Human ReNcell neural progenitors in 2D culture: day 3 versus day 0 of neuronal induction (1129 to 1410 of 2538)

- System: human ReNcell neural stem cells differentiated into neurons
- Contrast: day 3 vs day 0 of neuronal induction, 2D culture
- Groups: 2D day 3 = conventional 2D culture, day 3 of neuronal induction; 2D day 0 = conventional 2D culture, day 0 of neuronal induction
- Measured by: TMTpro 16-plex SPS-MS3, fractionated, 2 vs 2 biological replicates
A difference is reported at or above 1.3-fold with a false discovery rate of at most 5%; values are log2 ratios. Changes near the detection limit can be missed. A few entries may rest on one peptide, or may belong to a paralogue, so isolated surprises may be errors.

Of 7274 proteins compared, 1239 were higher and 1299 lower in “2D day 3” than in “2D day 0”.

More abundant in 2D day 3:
Gene name	Name	Log2 ratio	Same direction in
MEST	Mesoderm-specific transcript homolog protein	+0.9	2/2
AHCYL2	Adenosylhomocysteinase 3	+0.9	2/2
ACVR2A	Activin receptor type-2A	+0.9	2/2
ERBIN	Erbin	+0.9	2/2
MAN2B2	Epididymis-specific alpha-mannosidase	+0.9	2/2
TMEM184C	Transmembrane protein 184C	+0.9	2/2
GSTM3	Glutathione S-transferase Mu 3	+0.9	2/2
MAGI2	Membrane-associated guanylate kinase, WW and PDZ domain-containing protein 2	+0.9	2/2
ZNF512	Zinc finger protein 512	+0.9	2/2
ACADS	Short-chain specific acyl-CoA dehydrogenase, mitochondrial	+0.9	2/2
PFKFB2	6-phosphofructo-2-kinase/fructose-2,6-bisphosphatase 2	+0.9	2/2
CEP68	Centrosomal protein of 68 kDa	+0.9	2/2
BTBD3	BTB/POZ domain-containing protein 3	+0.9	2/2
TBC1D16	TBC1 domain family member 16	+0.9	2/2
KIAA1958	Uncharacterized protein KIAA1958	+0.9	2/2
BHMT	Betaine--homocysteine S-methyltransferase 1	+0.9	2/2
LMF2	Lipase maturation factor 2	+0.9	2/2
CAPS	Calcyphosin	+0.9	2/2
COL18A1	Collagen alpha-1(XVIII) chain	+0.9	2/2
FMNL2	Formin-like protein 2	+0.9	2/2
GPM6B	Neuronal membrane glycoprotein M6-b	+0.9	2/2
NCOA1	Nuclear receptor coactivator 1	+0.9	2/2
JAK2	Tyrosine-protein kinase JAK2	+0.9	2/2
MYO6	Unconventional myosin-VI	+0.9	2/2
CLGN	Calmegin	+0.9	2/2
DSTYK	Dual serine/threonine and tyrosine protein kinase	+0.9	2/2
GNS	N-acetylglucosamine-6-sulfatase	+0.9	2/2
DHRS3	Short-chain dehydrogenase/reductase 3	+0.9	2/2
EPM2AIP1	EPM2A-interacting protein 1	+0.9	2/2
RBKS	Ribokinase	+0.9	2/2
SNX13	Sorting nexin-13	+0.9	2/2
PPP1R21	Protein phosphatase 1 regulatory subunit 21	+0.8	2/2
GNB2	Guanine nucleotide-binding protein G(I)/G(S)/G(T) subunit beta-2	+0.8	2/2
TMEM63A	Mechanosensitive cation channel TMEM63A	+0.8	2/2
ZNF618	Zinc finger protein 618	+0.8	2/2
HEXA	Beta-hexosaminidase subunit alpha	+0.8	2/2
NAGLU	Alpha-N-acetylglucosaminidase	+0.8	2/2
KLC4	Kinesin light chain 4	+0.8	2/2
PALMD	Palmdelphin	+0.8	2/2
MOSPD2	Motile sperm domain-containing protein 2	+0.8	2/2
CRAT	Carnitine O-acetyltransferase	+0.8	2/2
NPR2	Atrial natriuretic peptide receptor 2	+0.8	2/2
EFCAB7	EF-hand calcium-binding domain-containing protein 7	+0.8	2/2
SLC25A20	Mitochondrial carnitine/acylcarnitine carrier protein	+0.8	2/2
PRXL2A	Peroxiredoxin-like 2A	+0.8	2/2
TBC1D17	TBC1 domain family member 17	+0.8	2/2
PGAP1	GPI inositol-deacylase	+0.8	2/2
STK33	Serine/threonine-protein kinase 33	+0.8	2/2
CLN5	Bis(monoacylglycero)phosphate synthase CLN5	+0.8	2/2
ITPKB	Inositol-trisphosphate 3-kinase B	+0.8	2/2
GAA	Lysosomal alpha-glucosidase	+0.8	2/2
LRIG2	Leucine-rich repeats and immunoglobulin-like domains protein 2	+0.8	2/2
ANK2	Ankyrin-2	+0.8	2/2
TBCK	TBC domain-containing protein kinase-like protein	+0.8	2/2
MGMT	Methylated-DNA--protein-cysteine methyltransferase	+0.8	2/2
SARDH	Sarcosine dehydrogenase, mitochondrial	+0.8	2/2
RTN3	Reticulon-3	+0.8	2/2
HMGN3	High mobility group nucleosome-binding domain-containing protein 3	+0.8	2/2
HDGFL3	Hepatoma-derived growth factor-related protein 3	+0.8	2/2
PEX12	Peroxisome assembly protein 12	+0.8	2/2
KIAA1191	Putative monooxygenase p33MONOX	+0.8	2/2
C1orf21	Uncharacterized protein C1orf21	+0.8	2/2
AK1	Adenylate kinase isoenzyme 1	+0.8	2/2
MAP2K6	Dual specificity mitogen-activated protein kinase kinase 6	+0.8	2/2
ZC3H12C	Probable ribonuclease ZC3H12C	+0.8	2/2
INPP4A	Inositol polyphosphate-4-phosphatase type I A	+0.8	2/2
TDRKH	Tudor and KH domain-containing protein	+0.8	2/2
RAPGEF2	Rap guanine nucleotide exchange factor 2	+0.8	2/2
MAPDA	N6-Methyl-AMP deaminase	+0.8	2/2
MTARC1	Mitochondrial amidoxime-reducing component 1	+0.8	2/2
CAMK2G	Calcium/calmodulin-dependent protein kinase type II subunit gamma	+0.8	2/2
DPY19L3	Protein C-mannosyl-transferase DPY19L3	+0.8	2/2
DENND2B	DENN domain-containing protein 2B	+0.8	2/2
LRRC57	Leucine-rich repeat-containing protein 57	+0.8	2/2
AGO1	Protein argonaute-1	+0.8	2/2
RNF146	E3 ubiquitin-protein ligase RNF146	+0.8	2/2
ROGDI	Protein rogdi homolog	+0.8	2/2
IQGAP2	Ras GTPase-activating-like protein IQGAP2	+0.8	2/2
VPS9D1	VPS9 domain-containing protein 1	+0.8	2/2
RAB3A	Ras-related protein Rab-3A	+0.8	2/2
NIPSNAP2	Protein NipSnap homolog 2	+0.8	2/2
RAB2B	Ras-related protein Rab-2B	+0.8	2/2
LRRN2	Leucine-rich repeat neuronal protein 2	+0.8	2/2
HPCAL1	Hippocalcin-like protein 1	+0.8	2/2
HP1BP3	Heterochromatin protein 1-binding protein 3	+0.8	2/2
GNAI2	Guanine nucleotide-binding protein G(i) subunit alpha-2	+0.8	2/2
IFIH1	Interferon-induced helicase C domain-containing protein 1	+0.8	2/2
NAGK	N-acetyl-D-glucosamine kinase	+0.8	2/2
TENM4	Teneurin-4	+0.8	2/2
PHYKPL	5-phosphohydroxy-L-lysine phospho-lyase	+0.8	2/2
FGGY	FGGY carbohydrate kinase domain-containing protein	+0.8	2/2
NLRX1	NLR family member X1	+0.8	2/2
ARHGEF6	Rho guanine nucleotide exchange factor 6	+0.8	2/2
SEPTIN4	Septin-4	+0.8	2/2
DVL3	Segment polarity protein dishevelled homolog DVL-3	+0.8	2/2
WDR19	WD repeat-containing protein 19	+0.8	2/2
DHRS7	Dehydrogenase/reductase SDR family member 7	+0.8	2/2
TSPYL4	Testis-specific Y-encoded-like protein 4	+0.8	2/2
CPS1	Carbamoyl-phosphate synthase [ammonia], mitochondrial	+0.8	2/2
SPARC	SPARC	+0.8	2/2
FLNC	Filamin-C	+0.8	2/2
SORT1	Sortilin	+0.8	2/2
KBTBD11	Kelch repeat and BTB domain-containing protein 11	+0.8	2/2
MANSC1	MANSC domain-containing protein 1	+0.8	2/2
SNTB1	Beta-1-syntrophin	+0.8	2/2
EFR3B	Protein EFR3 homolog B	+0.8	2/2
SYT1	Synaptotagmin-1	+0.8	2/2
MAPK12	Mitogen-activated protein kinase 12	+0.8	2/2
LMBRD2	G-protein coupled receptor-associated protein LMBRD2	+0.8	2/2
KLHL25	Kelch-like protein 25	+0.8	2/2
RBL2	Retinoblastoma-like protein 2	+0.8	2/2
PSRC1	Proline/serine-rich coiled-coil protein 1	+0.8	2/2
BBS7	BBSome complex member BBS7	+0.8	2/2
PSAP	Prosaposin	+0.8	2/2
PLA2G15	Lysosomal phospholipase A and acyltransferase	+0.8	2/2
DZIP3	E3 ubiquitin-protein ligase DZIP3	+0.8	2/2
LYPD1	Ly6/PLAUR domain-containing protein 1	+0.8	2/2
KHNYN	Protein KHNYN	+0.8	2/2
RHBDD2	Rhomboid domain-containing protein 2	+0.8	2/2
MEGF9	Multiple epidermal growth factor-like domains protein 9	+0.8	2/2
MTHFR	Methylenetetrahydrofolate reductase (NADPH)	+0.8	2/2
YES1	Tyrosine-protein kinase Yes	+0.8	2/2
ATP1B1	Sodium/potassium-transporting ATPase subunit beta-1	+0.8	2/2
ACP2	Lysosomal acid phosphatase	+0.8	2/2
GSTT1	Glutathione S-transferase theta-1	+0.8	2/2
RAB5B	Ras-related protein Rab-5B	+0.8	2/2
MCFD2	Multiple coagulation factor deficiency protein 2	+0.8	2/2
SS18L1	Calcium-responsive transactivator	+0.8	2/2
DGUOK	Deoxyguanosine kinase, mitochondrial	+0.8	2/2
RP2	Protein XRP2	+0.8	2/2
CACNB3	Voltage-dependent L-type calcium channel subunit beta-3	+0.8	2/2
BBS1	BBSome complex member BBS1	+0.8	2/2
ILDR2	Immunoglobulin-like domain-containing receptor 2	+0.8	2/2
STAT2	Signal transducer and activator of transcription 2	+0.8	2/2
SLC38A7	Sodium-coupled neutral amino acid transporter 7	+0.8	2/2
PIGN	GPI ethanolamine phosphate transferase 1	+0.8	2/2
SCRN1	Secernin-1	+0.8	2/2
ARSD	Arylsulfatase D	+0.8	2/2
JAG1	Protein jagged-1	+0.8	2/2
OSCP1	Protein OSCP1	+0.8	2/2
FRMD5	FERM domain-containing protein 5	+0.8	2/2

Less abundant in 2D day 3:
Symbol	Description	Log2 ratio	Same direction in
DHX32	Putative pre-mRNA-splicing factor ATP-dependent RNA helicase DHX32	-0.8	2/2
HOMER1	Homer protein homolog 1	-0.8	2/2
ATRIP	ATR-interacting protein	-0.8	2/2
RAD1	Cell cycle checkpoint protein RAD1	-0.8	2/2
PSME3	Proteasome activator complex subunit 3	-0.8	2/2
EXOSC3	Exosome complex component RRP40	-0.8	2/2
ATR	Serine/threonine-protein kinase ATR	-0.8	2/2
NSA2	Ribosome biogenesis protein NSA2 homolog	-0.8	2/2
WDR4	tRNA (guanine-N(7)-)-methyltransferase non-catalytic subunit WDR4	-0.8	2/2
EPB41L4B	Band 4.1-like protein 4B	-0.8	2/2
ANKRD52	Serine/threonine-protein phosphatase 6 regulatory ankyrin repeat subunit C	-0.8	2/2
PTS	6-pyruvoyl tetrahydrobiopterin synthase	-0.8	2/2
ALDH18A1	Delta-1-pyrroline-5-carboxylate synthase	-0.8	2/2
PRRC2A	Protein PRRC2A	-0.8	2/2
GRAMD1C	Protein Aster-C	-0.8	2/2
CACYBP	Calcyclin-binding protein	-0.8	2/2
TSR3	18S rRNA aminocarboxypropyltransferase	-0.8	2/2
MORF4L1	Mortality factor 4-like protein 1	-0.8	2/2
WDR46	WD repeat-containing protein 46	-0.8	2/2
XPO5	Exportin-5	-0.8	2/2
ENC1	Ectoderm-neural cortex protein 1	-0.8	2/2
RBFA	Putative ribosome-binding factor A, mitochondrial	-0.8	2/2
FMNL3	Formin-like protein 3	-0.8	2/2
BNIP2	BCL2/adenovirus E1B 19 kDa protein-interacting protein 2	-0.8	2/2
VRK2	Serine/threonine-protein kinase VRK2	-0.8	2/2
NSUN3	tRNA (cytosine(34)-C(5))-methyltransferase, mitochondrial	-0.8	2/2
ZCCHC7	Zinc finger CCHC domain-containing protein 7	-0.8	2/2
GPRIN1	G protein-regulated inducer of neurite outgrowth 1	-0.8	2/2
TRIR	Telomerase RNA component interacting RNase	-0.8	2/2
EXOSC10	Exosome complex component 10	-0.8	2/2
GRPEL1	GrpE protein homolog 1, mitochondrial	-0.8	2/2
FHOD1	FH1/FH2 domain-containing protein 1	-0.8	2/2
FPGS	Folylpolyglutamate synthase, mitochondrial	-0.8	2/2
REXO2	Oligoribonuclease, mitochondrial	-0.8	2/2
NR2F6	Nuclear receptor subfamily 2 group F member 6	-0.8	2/2
IVNS1ABP	Influenza virus NS1A-binding protein	-0.8	2/2
BEND3	BEN domain-containing protein 3	-0.8	2/2
MTRR	Methionine synthase reductase	-0.8	2/2
UBE2B	Ubiquitin-conjugating enzyme E2 B	-0.8	2/2
SYF2	Pre-mRNA-splicing factor SYF2	-0.8	2/2
UBE2W	Ubiquitin-conjugating enzyme E2 W	-0.8	2/2
GNE	Bifunctional UDP-N-acetylglucosamine 2-epimerase/N-acetylmannosamine kinase	-0.8	2/2
PAK1IP1	p21-activated protein kinase-interacting protein 1	-0.8	2/2
FGF2	Fibroblast growth factor 2	-0.8	2/2
SENP6	Sentrin-specific protease 6	-0.8	2/2
DNAJC9	DnaJ homolog subfamily C member 9	-0.8	2/2
CLMN	Calmin	-0.8	2/2
ASB6	Ankyrin repeat and SOCS box protein 6	-0.8	2/2
EXOSC5	Exosome complex component RRP46	-0.8	2/2
ORC1	Origin recognition complex subunit 1	-0.8	2/2
NEK6	Serine/threonine-protein kinase Nek6	-0.8	2/2
MNAT1	CDK-activating kinase assembly factor MAT1	-0.8	2/2
RPF1	Ribosome production factor 1	-0.8	2/2
TTF1	Transcription termination factor 1	-0.8	2/2
TSPYL1	Testis-specific Y-encoded-like protein 1	-0.8	2/2
CBX3	Chromobox protein homolog 3	-0.8	2/2
GTPBP10	GTP-binding protein 10	-0.8	2/2
JTB	Protein JTB	-0.8	2/2
DNAJC21	DnaJ homolog subfamily C member 21	-0.8	2/2
PSMG2	Proteasome assembly chaperone 2	-0.8	2/2
ARMC6	Armadillo repeat-containing protein 6	-0.8	2/2
MAP3K4	Mitogen-activated protein kinase kinase kinase 4	-0.8	2/2
DDX52	Probable ATP-dependent RNA helicase DDX52	-0.8	2/2
MIPEP	Mitochondrial intermediate peptidase	-0.8	2/2
DHX37	Probable ATP-dependent RNA helicase DHX37	-0.8	2/2
PACSIN3	Protein kinase C and casein kinase substrate in neurons protein 3	-0.8	2/2
IMP4	U3 small nucleolar ribonucleoprotein protein IMP4	-0.8	2/2
HTATIP2	Protein HTATIP2	-0.8	2/2
FASTKD5	FAST kinase domain-containing protein 5, mitochondrial	-0.8	2/2
HYPK	Huntingtin-interacting protein K	-0.8	2/2
XRN2	5'-3' exoribonuclease 2	-0.8	2/2
CDK5RAP2	CDK5 regulatory subunit-associated protein 2	-0.8	2/2
ACACA	Acetyl-CoA carboxylase 1	-0.8	2/2
DDX39A	ATP-dependent RNA helicase DDX39A	-0.7	2/2
CDK2AP1	Cyclin-dependent kinase 2-associated protein 1	-0.7	2/2
DCUN1D5	DCN1-like protein 5	-0.7	2/2
C9orf78	Splicing factor C9orf78	-0.7	2/2
NIFK	MKI67 FHA domain-interacting nucleolar phosphoprotein	-0.7	2/2
LPIN1	Phosphatidate phosphatase LPIN1	-0.7	2/2
STEAP3	Metalloreductase STEAP3	-0.7	2/2
CLP1	Polyribonucleotide 5'-hydroxyl-kinase Clp1	-0.7	2/2
DSCC1	Sister chromatid cohesion protein DCC1	-0.7	2/2
TMA16	Translation machinery-associated protein 16	-0.7	2/2
DEFA4	Defensin alpha 4	-0.7	2/2
URB2	Unhealthy ribosome biogenesis protein 2 homolog	-0.7	2/2
FEN1	Flap endonuclease 1	-0.7	2/2
ZFAND6	AN1-type zinc finger protein 6	-0.7	2/2
EIF1AD	Probable RNA-binding protein EIF1AD	-0.7	2/2
SSRP1	FACT complex subunit SSRP1	-0.7	2/2
MYOM1	Myomesin-1	-0.7	2/2
CBSL	Cystathionine beta-synthase-like protein	-0.7	2/2
ASDURF	ASNSD1 upstream open reading frame protein	-0.7	2/2
ZNRD2	Protein ZNRD2	-0.7	2/2
RCL1	RNA 3'-terminal phosphate cyclase-like protein	-0.7	2/2
AKAP1	A-kinase anchor protein 1, mitochondrial	-0.7	2/2
POP7	Ribonuclease P protein subunit p20	-0.7	2/2
KCTD1	BTB/POZ domain-containing protein KCTD1	-0.7	2/2
SMARCC1	SWI/SNF complex subunit SMARCC1	-0.7	2/2
POGLUT3	Protein O-glucosyltransferase 3	-0.7	2/2
TTC27	Tetratricopeptide repeat protein 27	-0.7	2/2
MPHOSPH10	U3 small nucleolar ribonucleoprotein protein MPP10	-0.7	2/2
NSUN5	28S rRNA (cytosine-C(5))-methyltransferase	-0.7	2/2
RP9	Retinitis pigmentosa 9 protein	-0.7	2/2
TUT1	Speckle targeted PIP5K1A-regulated poly(A) polymerase	-0.7	2/2
RIOK1	Serine/threonine-protein kinase RIO1	-0.7	2/2
BAG2	BAG family molecular chaperone regulator 2	-0.7	2/2
SOX9	Transcription factor SOX-9	-0.7	2/2
POLR3E	DNA-directed RNA polymerase III subunit RPC5	-0.7	2/2
ARL4C	ADP-ribosylation factor-like protein 4C	-0.7	2/2
PUS7L	Pseudouridylate synthase PUS7L	-0.7	2/2
DYNC2I2	Cytoplasmic dynein 2 intermediate chain 2	-0.7	2/2
TPBG	Trophoblast glycoprotein	-0.7	2/2
MRM1	rRNA methyltransferase 1, mitochondrial	-0.7	2/2
SH3KBP1	SH3 domain-containing kinase-binding protein 1	-0.7	2/2
NT5DC3	5'-nucleotidase domain-containing protein 3	-0.7	2/2
POLR3D	DNA-directed RNA polymerase III subunit RPC4	-0.7	2/2
NUP50	Nuclear pore complex protein Nup50	-0.7	2/2
GATAD2A	Transcriptional repressor p66-alpha	-0.7	2/2
NOL8	Nucleolar protein 8	-0.7	2/2
CTDSPL2	CTD small phosphatase-like protein 2	-0.7	2/2
RSL1D1	Ribosomal L1 domain-containing protein 1	-0.7	2/2
SLF1	SMC5-SMC6 complex localization factor protein 1	-0.7	2/2
YME1L1	ATP-dependent zinc metalloprotease YME1L1	-0.7	2/2
GTF2E2	Transcription initiation factor IIE subunit beta	-0.7	2/2
POLR2G	DNA-directed RNA polymerase II subunit RPB7	-0.7	2/2
IPO7	Importin-7	-0.7	2/2
RRP1B	Ribosomal RNA processing protein 1 homolog B	-0.7	2/2
RRP1	Ribosomal RNA processing protein 1 homolog A	-0.7	2/2
PSME4	Proteasome activator complex subunit 4	-0.7	2/2
PIH1D1	PIH1 domain-containing protein 1	-0.7	2/2
PMF1	Polyamine-modulated factor 1	-0.7	2/2
NDUFAF2	NADH dehydrogenase [ubiquinone] 1 alpha subcomplex assembly factor 2	-0.7	2/2
TRDMT1	tRNA (cytosine(38)-C(5))-methyltransferase	-0.7	2/2
CUTC	Copper homeostasis protein cutC homolog	-0.7	2/2
URI1	Unconventional prefoldin RPB5 interactor 1	-0.7	2/2
SAC3D1	SAC3 domain-containing protein 1	-0.7	2/2
RNGTT	mRNA-capping enzyme	-0.7	2/2
ZFAND2B	AN1-type zinc finger protein 2B	-0.7	2/2
CCT2	T-complex protein 1 subunit beta	-0.7	2/2
CTU2	Cytoplasmic tRNA 2-thiolation protein 2	-0.7	2/2
CIAPIN1	Anamorsin	-0.7	2/2